## Sus scrofa COX2 (Cytochrome c oxidase subunit 2)

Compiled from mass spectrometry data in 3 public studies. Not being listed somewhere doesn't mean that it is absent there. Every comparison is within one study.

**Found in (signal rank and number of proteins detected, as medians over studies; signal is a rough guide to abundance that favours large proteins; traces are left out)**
- right atrium	rank 190 of 5200 (1 study)
- left atrium	rank 210 of 5200 (1 study)
- right ventricle	rank 260 of 5000 (1 study)
- longissimus dorsi muscle	rank 280 of 5100 (1 study)
- left ventricle	rank 390 of 5000 (1 study)
- pituitary gland	rank 1400 of 6400 (1 study)

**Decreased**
- longissimus dorsi muscle of small-body Lijiang pigs | 6 months vs 0 months old, small-body Lijiang pigs | 2x (n=3)